PA4991 (Probable FAD-dependent oxidoreductase PA4991), Pseudomonas aeruginosa [Q9HUH4]

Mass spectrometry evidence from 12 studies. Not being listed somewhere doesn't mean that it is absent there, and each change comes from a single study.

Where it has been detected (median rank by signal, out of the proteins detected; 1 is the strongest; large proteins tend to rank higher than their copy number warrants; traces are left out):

- cultured cells (Pseudomonas aeruginosa with Pseudomonas phage WCHPA-P1); rank 420 of 3400 (1 study)
- cultured cells (Pseudomonas aeruginosa with Pseudomonas phage phiKZ); rank 990 of 3000 (2 studies, 620 to 1400)
- cultured cells; rank 1100 of 2800 (10 studies, middle half 980 to 1300)
- intracellular in epithelial cells (Pseudomonas aeruginosa with Homo sapiens); rank 2900 of 4200 (1 study)

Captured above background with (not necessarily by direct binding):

- streptavidin enrichments of D3 probe-labelled proteins from Pseudomonas aeruginosa PAO1 cells | 10 µM D3 probe enrichment vs DMSO | 2.5× (n=4)